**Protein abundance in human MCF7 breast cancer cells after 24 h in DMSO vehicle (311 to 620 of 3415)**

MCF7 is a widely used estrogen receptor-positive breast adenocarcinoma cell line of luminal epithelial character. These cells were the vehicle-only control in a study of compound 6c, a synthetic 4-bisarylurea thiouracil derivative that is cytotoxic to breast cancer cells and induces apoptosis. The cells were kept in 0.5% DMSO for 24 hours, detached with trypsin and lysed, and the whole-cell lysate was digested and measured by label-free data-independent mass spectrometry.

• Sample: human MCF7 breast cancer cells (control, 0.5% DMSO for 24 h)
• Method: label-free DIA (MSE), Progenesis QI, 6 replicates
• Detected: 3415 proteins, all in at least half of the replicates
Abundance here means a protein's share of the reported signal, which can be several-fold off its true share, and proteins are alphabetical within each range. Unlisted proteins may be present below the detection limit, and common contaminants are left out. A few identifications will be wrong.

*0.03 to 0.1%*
Gene	Protein id	Protein name
ABHD11	Q8NFV4	sn-1-specific diacylglycerol lipase ABHD11
ACADVL	P49748	Very long-chain specific acyl-CoA dehydrogenase, mitochondrial
ACLY	P53396	ATP-citrate synthase
ACO2	Q99798	Aconitate hydratase, mitochondrial
ACP1	P24666	Low molecular weight phosphotyrosine protein phosphatase
AGR2	O95994	Anterior gradient protein 2 homolog
AHCY	P23526	Adenosylhomocysteinase
AIMP1	Q12904	Aminoacyl tRNA synthase complex-interacting multifunctional protein 1
AIMP2	Q13155	Aminoacyl tRNA synthase complex-interacting multifunctional protein 2
ALDH16A1	Q8IZ83	Aldehyde dehydrogenase family 16 member A1
ALDH18A1	P54886	Delta-1-pyrroline-5-carboxylate synthase
ALYREF	Q86V81	THO complex subunit 4
ANKS1B	Q7Z6G8	Ankyrin repeat and sterile alpha motif domain-containing protein 1B
ANP32B	Q92688	Acidic leucine-rich nuclear phosphoprotein 32 family member B
ANXA11	P50995	Annexin A11
ANXA3	P12429	Annexin A3
ANXA5	P08758	Annexin A5
AP1B1	Q10567	AP-1 complex subunit beta-1
AP1M1	Q9BXS5	AP-1 complex subunit mu-1
AP2B1	P63010	AP-2 complex subunit beta
APMAP	Q9HDC9	Adipocyte plasma membrane-associated protein
APOE	P02649	Apolipoprotein E
ARF4	P18085	ADP-ribosylation factor 4
ARF6	P62330	ADP-ribosylation factor 6
ARPC3	O15145	Actin-related protein 2/3 complex subunit 3
ATP1B3	P54709	Sodium/potassium-transporting ATPase subunit beta-3
ATP2A3	Q93084	Sarcoplasmic/endoplasmic reticulum calcium ATPase 3
ATP5F1C	P36542	ATP synthase F(1) complex subunit gamma, mitochondrial
ATP5PD	O75947	ATP synthase peripheral stalk subunit d, mitochondrial
ATP5PF	P18859	ATP synthase peripheral stalk subunit F6, mitochondrial
ATP5PO	P48047	ATP synthase peripheral stalk subunit OSCP, mitochondrial
BAX	Q07812	Apoptosis regulator BAX
BAZ2B	Q9UIF8	Bromodomain adjacent to zinc finger domain protein 2B
BCAT2	O15382	Branched-chain-amino-acid aminotransferase, mitochondrial
BRAF	P15056	Serine/threonine-protein kinase B-raf
BRSK2	Q8IWQ3	Serine/threonine-protein kinase BRSK2
BRWD1	H7BZR9	Bromodomain and WD repeat-containing protein 1
BTF3	P20290	Transcription factor BTF3
BZW1	Q7L1Q6	eIF5-mimic protein 2
C4orf50	Q6ZRC1	Uncharacterized protein C4orf50
CALM1/CALM2/CALM3	P0DP23	Calmodulin-1
CALU	O43852	Calumenin
CAPRIN1	Q14444	Caprin-1
CAPZA1	P52907	F-actin-capping protein subunit alpha-1
CBX1	P83916	Chromobox protein homolog 1
CC2D1A	Q6P1N0	Coiled-coil and C2 domain-containing protein 1A
CCDC150	Q8NCX0	Coiled-coil domain-containing protein 150
CCDC47	Q96A33	PAT complex subunit CCDC47
CCDC6	Q16204	Coiled-coil domain-containing protein 6
CCT5	P48643	T-complex protein 1 subunit epsilon
CCT6A	P40227	T-complex protein 1 subunit zeta
CD163L1	Q9NR16	Scavenger receptor cysteine-rich type 1 protein M160
CD63	P08962	CD63 antigen
CDC37	Q16543	Hsp90 co-chaperone Cdc37
CEACAM5	P06731	Cell adhesion molecule CEACAM5
CFAP57	Q96MR6	Cilia- and flagella-associated protein 57
CGNL1	Q0VF96	Cingulin-like protein 1
CHSY1	Q86X52	Chondroitin sulfate synthase 1
CLUH	K7EIG1	Clustered mitochondria protein homolog
COG4	Q9H9E3	Conserved oligomeric Golgi complex subunit 4
COPB1	P53618	Coatomer subunit beta
COPB2	P35606	Coatomer subunit beta'
COPG2	Q9UBF2	Coatomer subunit gamma-2
COX6B1	P14854	Cytochrome c oxidase subunit 6B1
CPT1A	P50416	Carnitine O-palmitoyltransferase 1, liver isoform
CRACDL	Q6NV74	CRACD-like protein
CROCC	Q5TZA2	Rootletin
CSDE1	O75534	Cold shock domain-containing protein E1
CTNNA1	P35221	Catenin alpha-1
CUTA	O60888	Protein CutA
DAP3	P51398	Small ribosomal subunit protein mS29
DAPP1	Q9UN19	Dual adapter for phosphotyrosine and 3-phosphotyrosine and 3-phosphoinositide
DCST1	Q5T197	E3 ubiquitin-protein ligase DCST1
DDB1	Q16531	DNA damage-binding protein 1
DDOST	P39656	Dolichyl-diphosphooligosaccharide--protein glycosyltransferase 48 kDa subunit
DDX1	Q92499	ATP-dependent RNA helicase DDX1
DDX17	Q92841	Probable ATP-dependent RNA helicase DDX17
DDX21	Q9NR30	Nucleolar RNA helicase 2
DDX3X	A0A0D9SF53	RNA helicase
DECR1	Q16698	2,4-dienoyl-CoA reductase [(3E)-enoyl-CoA-producing], mitochondrial
DEK	P35659	Protein DEK
DHX15	O43143	ATP-dependent RNA helicase DHX15
DNAJA1	P31689	DnaJ homolog subfamily A member 1
DNAJB1	P25685	DnaJ homolog subfamily B member 1
DNAJB11	Q9UBS4	DnaJ homolog subfamily B member 11
DNM2	P50570	Dynamin-2
DOCK1	Q14185	Dedicator of cytokinesis protein 1
DROSHA	Q9NRR4	Ribonuclease 3
DUSP21	Q9H596	Dual specificity protein phosphatase 21
ECHS1	P30084	Enoyl-CoA hydratase, mitochondrial
ECI1	P42126	Enoyl-CoA delta isomerase 1, mitochondrial
EEF1E1	O43324	Eukaryotic translation elongation factor 1 epsilon-1
EIF1	P41567	Eukaryotic translation initiation factor 1
EIF1AX	P47813	Eukaryotic translation initiation factor 1A, X-chromosomal
EIF2S3/EIF2S3B	P41091	Eukaryotic translation initiation factor 2 subunit 3
EIF3A	Q14152	Eukaryotic translation initiation factor 3 subunit A
EIF3B	P55884	Eukaryotic translation initiation factor 3 subunit B
EIF3CL/EIF3C	B5ME19	Eukaryotic translation initiation factor 3 subunit C-like protein
EIF3I	Q13347	Eukaryotic translation initiation factor 3 subunit I
EIF3L	Q9Y262	Eukaryotic translation initiation factor 3 subunit L
EIF5	P55010	Eukaryotic translation initiation factor 5
ENSA	O43768	Alpha-endosulfine
EPCAM	P16422	Epithelial cell adhesion molecule
EPRS1	P07814	Bifunctional glutamate/proline--tRNA ligase
ERH	P84090	Enhancer of rudimentary homolog
ERP29	P30040	Endoplasmic reticulum resident protein 29
ESYT1	Q9BSJ8	Extended synaptotagmin-1
ETF1	P62495	Eukaryotic peptide chain release factor subunit 1
FAF2	Q96CS3	FAS-associated factor 2
FAM83B	Q5T0W9	Protein FAM83B
FBXW10	Q5XX13	F-box/WD repeat-containing protein 10
FDPS	P14324	Farnesyl pyrophosphate synthase
FEN1	P39748	Flap endonuclease 1
FIS1	Q9Y3D6	Mitochondrial fission 1 protein
FKBP1A/FKBP1C	P62942	Peptidyl-prolyl cis-trans isomerase FKBP1A
FLNB	A0A0A0MT44	Filamin-B
FN1	H0Y7Z1	Fibronectin
FTSJ3	Q8IY81	pre-rRNA 2'-O-ribose RNA methyltransferase FTSJ3
FUBP1	Q96AE4	Far upstream element-binding protein 1
FUBP3	Q96I24	Far upstream element-binding protein 3
FUS	P35637	RNA-binding protein FUS
G3BP1	Q13283	Ras GTPase-activating protein-binding protein 1
GDI1	P31150	Rab GDP dissociation inhibitor alpha
GFPT1	Q06210	Glutamine--fructose-6-phosphate aminotransferase [isomerizing] 1
GGCT	O75223	Gamma-glutamylcyclotransferase
GLUD1	P00367	Glutamate dehydrogenase 1, mitochondrial
GMDS	O60547	GDP-mannose 4,6 dehydratase
GMPS	P49915	GMP synthase [glutamine-hydrolyzing]
GNAI2	P04899	Guanine nucleotide-binding protein G(i) subunit alpha-2
GNAI3	P08754	Guanine nucleotide-binding protein G(i) subunit alpha-3
GNB2	P62879	Guanine nucleotide-binding protein G(I)/G(S)/G(T) subunit beta-2
GOT2	P00505	Aspartate aminotransferase, mitochondrial
GPRC5A	Q8NFJ5	Retinoic acid-induced protein 3
GSTM3	P21266	Glutathione S-transferase Mu 3
H1-0	P07305	Histone H1.0
H1-10	Q92522	Histone H1.10
H1-5	P16401	Histone H1.5
HACL1	Q9UJ83	2-hydroxyacyl-CoA lyase 1
HAT1	O14929	Histone acetyltransferase type B catalytic subunit
HFM1	A2PYH4	Probable ATP-dependent DNA helicase HFM1
HINT1	P49773	Adenosine 5'-monophosphoramidase HINT1
HIPK1	Q86Z02	Homeodomain-interacting protein kinase 1
HK1	P19367	Hexokinase-1
HM13	Q8TCT9	Signal peptide peptidase
HMGB2	P26583	High mobility group protein B2
HMGB3	O15347	High mobility group protein B3
HNRNPDL	O14979	Heterogeneous nuclear ribonucleoprotein D-like
HNRNPM	P52272	Heterogeneous nuclear ribonucleoprotein M
HNRNPUL2	Q1KMD3	Heterogeneous nuclear ribonucleoprotein U-like protein 2
HPRT1	P00492	Hypoxanthine-guanine phosphoribosyltransferase
HSF1	Q00613	Heat shock factor protein 1
HSPA4	P34932	Heat shock 70 kDa protein 4
HSPH1	Q92598	Heat shock protein 105 kDa
HYOU1	Q9Y4L1	Hypoxia up-regulated protein 1
IDH1	O75874	Isocitrate dehydrogenase [NADP] cytoplasmic
ILF2	Q12905	Interleukin enhancer-binding factor 2
ILF3	Q12906	Interleukin enhancer-binding factor 3
IPO4	Q8TEX9	Importin-4
IPO5	O00410	Importin-5
ISOC1	Q96CN7	Isochorismatase domain-containing protein 1
ITGB1	P05556	Integrin beta-1
JPT1	Q9UK76	Jupiter microtubule associated homolog 1
KPNA2	P52292	Importin subunit alpha-1
LAMP2	P13473	Lysosome-associated membrane glycoprotein 2
LASP1	Q14847	LIM and SH3 domain protein 1
LIAS	O43766	Lipoyl synthase, mitochondrial
LMAN2	Q12907	Vesicular integral-membrane protein VIP36
LRPPRC	P42704	Leucine-rich PPR motif-containing protein, mitochondrial
LTA4H	P09960	Leukotriene A-4 hydrolase
MACF1	A0A5F9ZGX0	Microtubule-actin cross-linking factor 1_ isoforms 1/2/3/5
MAP4	P27816	Microtubule-associated protein 4
MATR3	P43243	Matrin-3
MCCC2	Q9HCC0	Methylcrotonoyl-CoA carboxylase beta chain, mitochondrial
MCM6	Q14566	DNA replication licensing factor MCM6
MCM7	P33993	DNA replication licensing factor MCM7
MDH1	P40925	Malate dehydrogenase, cytoplasmic
MT-CO2	P00403	Cytochrome c oxidase subunit 2
MYH14	Q7Z406	Myosin-14
MYO1B	O43795	Unconventional myosin-Ib
MYOF	Q9NZM1	Myoferlin
NCAPD2	Q15021	Condensin complex subunit 1
NIBAN2	Q96TA1	Protein Niban 2
NOP56	O00567	Nucleolar protein 56
NOVA1	H0YHZ1	RNA-binding protein Nova-1
NPEPPS/NPEPPSL1	P55786	Puromycin-sensitive aminopeptidase
NQO1	P15559	NAD(P)H dehydrogenase [quinone] 1
NRXN1	Q9ULB1	Neurexin-1
NT5C2	P49902	Cytosolic purine 5'-nucleotidase
NUDC	Q9Y266	Nuclear migration protein nudC
NUDT5	Q9UKK9	ADP-sugar pyrophosphatase
PABPC1	P11940	Polyadenylate-binding protein 1
PABPC4	Q13310	Polyadenylate-binding protein 4
PDCD6	O75340	Programmed cell death protein 6
PDCD6IP	Q8WUM4	Programmed cell death 6-interacting protein
PDE4A	P27815	3',5'-cyclic-AMP phosphodiesterase 4A
PDPR	Q8NCN5	Pyruvate dehydrogenase phosphatase regulatory subunit, mitochondrial
PDXDC1	Q6P996	Pyridoxal-dependent decarboxylase domain-containing protein 1
PDXK	O00764	Pyridoxal kinase
PFKL	P17858	ATP-dependent 6-phosphofructokinase, liver type
PGRMC1	O00264	Membrane-associated progesterone receptor component 1
PHF20L1	A8MW92	PHD finger protein 20-like protein 1
PIK3C2A	O00443	Phosphatidylinositol 4-phosphate 3-kinase C2 domain-containing subunit alpha
PITRM1	Q5JRX3	Presequence protease, mitochondrial
PNP	P00491	Purine nucleoside phosphorylase
POLR2A	P24928	DNA-directed RNA polymerase II subunit RPB1
PPP1CB	P62140	Serine/threonine-protein phosphatase PP1-beta catalytic subunit
PPP2R1A	P30153	Serine/threonine-protein phosphatase 2A 65 kDa regulatory subunit A alpha isoform
PRDX3	P30048	Thioredoxin-dependent peroxide reductase, mitochondrial
PRDX5	P30044	Peroxiredoxin-5, mitochondrial
PRKAR1A	P10644	cAMP-dependent protein kinase type I-alpha regulatory subunit
PRPF19	Q9UMS4	Pre-mRNA-processing factor 19
PRPF8	I3L0J9	Pre-mRNA-processing-splicing factor 8
PSMA3	P25788	Proteasome subunit alpha type-3
PSMB2	P49721	Proteasome subunit beta type-2
PSMB6	P28072	Proteasome subunit beta type-6
PSMC1	P62191	26S proteasome regulatory subunit 4
PSMC2	P35998	26S proteasome regulatory subunit 7
PSMC4	P43686	26S proteasome regulatory subunit 6B
PSMC6	P62333	26S proteasome regulatory subunit 10B
PSMD11	O00231	26S proteasome non-ATPase regulatory subunit 11
PSMD12	O00232	26S proteasome non-ATPase regulatory subunit 12
PSMD2	Q13200	26S proteasome non-ATPase regulatory subunit 2
PSMD3	O43242	26S proteasome non-ATPase regulatory subunit 3
PSMD6	Q15008	26S proteasome non-ATPase regulatory subunit 6
PSME2	Q9UL46	Proteasome activator complex subunit 2
PTPA	Q15257	Serine/threonine-protein phosphatase 2A activator
RAB10	P61026	Ras-related protein Rab-10
RAB2A	P61019	Ras-related protein Rab-2A
RAB5A	P20339	Ras-related protein Rab-5A
RAB5C	P51148	Ras-related protein Rab-5C
RAD23B	P54727	UV excision repair protein RAD23 homolog B
RALB	P11234	Ras-related protein Ral-B
RAP1A	P62834	Ras-related protein Rap-1A
RARS1	P54136	Arginine--tRNA ligase, cytoplasmic
RB1CC1	Q8TDY2	RB1-inducible coiled-coil protein 1
RBM8A	Q9Y5S9	RNA-binding protein 8A
RCOR1	Q9UKL0	REST corepressor 1
REEP5	Q00765	Receptor expression-enhancing protein 5
RGS3	P49796	Regulator of G-protein signaling 3
RNF40	O75150	E3 ubiquitin-protein ligase BRE1B
RNH1	P13489	Ribonuclease inhibitor
RNPS1	Q15287	RNA-binding protein with serine-rich domain 1
RPA3	P35244	Replication protein A 14 kDa subunit
RPL3/RPL3L	P39023	Large ribosomal subunit protein uL3
RPL32	P62910	Large ribosomal subunit protein eL32
RPL36	Q9Y3U8	Large ribosomal subunit protein eL36
RPL38	P63173	Large ribosomal subunit protein eL38
RPL8	P62917	Large ribosomal subunit protein uL2
RPL9	P32969	Large ribosomal subunit protein uL6
RPS12	P25398	Small ribosomal subunit protein eS12
RPS21	P63220	Small ribosomal subunit protein eS21
RPS25	P62851	Small ribosomal subunit protein eS25
RPS3A	P61247	Small ribosomal subunit protein eS1
RPS5	P46782	Small ribosomal subunit protein uS7
RPS7	P62081	Small ribosomal subunit protein eS7
RUVBL1	Q9Y265	RuvB-like 1
RUVBL2	Q9Y230	RuvB-like 2
S100A10	P60903	Protein S100-A10
S100A16	Q96FQ6	Protein S100-A16
SAMD9	Q5K651	Sterile alpha motif domain-containing protein 9
SAR1A	Q9NR31	Small COPII coat GTPase SAR1A
SEC23A	Q15436	Protein transport protein Sec23A
SEC61B	P60468	Protein transport protein Sec61 subunit beta
SEPTIN7	Q16181	Septin-7
SFXN1	Q9H9B4	Sideroflexin-1
SHMT2	P34897	Serine hydroxymethyltransferase, mitochondrial
SHPRH	Q149N8	E3 ubiquitin-protein ligase SHPRH
SLC1A5	Q15758	Neutral amino acid transporter B(0)
SLC25A11	Q02978	Mitochondrial 2-oxoglutarate/malate carrier protein
SNRPA1	P09661	U2 small nuclear ribonucleoprotein A'
SNRPC	P09234	U1 small nuclear ribonucleoprotein C
SNRPD3	P62318	Small nuclear ribonucleoprotein Sm D3
SPCS3	P61009	Signal peptidase complex subunit 3
SQSTM1	Q13501	Sequestosome-1
SRP14	P37108	Signal recognition particle 14 kDa protein
SRSF1	Q07955	Serine/arginine-rich splicing factor 1
SSBP1	Q04837	Single-stranded DNA-binding protein, mitochondrial
STOML2	Q9UJZ1	Stomatin-like protein 2, mitochondrial
STRN3	Q13033	Striatin-3
STT3B	Q8TCJ2	Dolichyl-diphosphooligosaccharide--protein glycosyltransferase subunit STT3B
SUCLG2	Q96I99	Succinate--CoA ligase [GDP-forming] subunit beta, mitochondrial
TAS2R40	P59535	Taste receptor type 2 member 40
TBCA	O75347	Tubulin-specific chaperone A
TBK1	Q9UHD2	Serine/threonine-protein kinase TBK1
TCP1	P17987	T-complex protein 1 subunit alpha
TFG	Q92734	Protein TFG
TFRC	P02786	Transferrin receptor protein 1
THADA	Q6YHU6	tRNA (32-2'-O)-methyltransferase regulator THADA
TJAP1	Q5JTD0	Tight junction-associated protein 1
TM9SF2	Q99805	Transmembrane 9 superfamily member 2
TMED4	Q7Z7H5	Transmembrane emp24 domain-containing protein 4
TMED9	Q9BVK6	Transmembrane emp24 domain-containing protein 9
TMEM205	Q6UW68	Transmembrane protein 205
TOMM40	O96008	Mitochondrial import receptor subunit TOM40 homolog
TRAP1	Q12931	Heat shock protein 75 kDa, mitochondrial
TRIM33	Q9UPN9	E3 ubiquitin-protein ligase TRIM33
TST	Q16762	Thiosulfate sulfurtransferase
TXNDC17	Q9BRA2	Thioredoxin domain-containing protein 17
TXNRD1	Q16881	Thioredoxin reductase 1, cytoplasmic
UBE2D3/UBE2D2	P61077	Ubiquitin-conjugating enzyme E2 D3
UBE2M	P61081	NEDD8-conjugating enzyme Ubc12
UBE2V2	Q15819	Ubiquitin-conjugating enzyme E2 variant 2
UQCRFS1/UQCRFS1P1	P47985	Cytochrome b-c1 complex subunit Rieske, mitochondrial
URB2	Q14146	Unhealthy ribosome biogenesis protein 2 homolog
VAPA	Q9P0L0	Vesicle-associated membrane protein-associated protein A
VASH1	Q7L8A9	Tubulinyl-Tyr carboxypeptidase 1
WDR1	O75083	WD repeat-containing protein 1
ZFP28	Q8NHY6	Zinc finger protein 28 homolog
ZMPSTE24	O75844	CAAX prenyl protease 1 homolog
ZSWIM5	Q9P217	Zinc finger SWIM domain-containing protein 5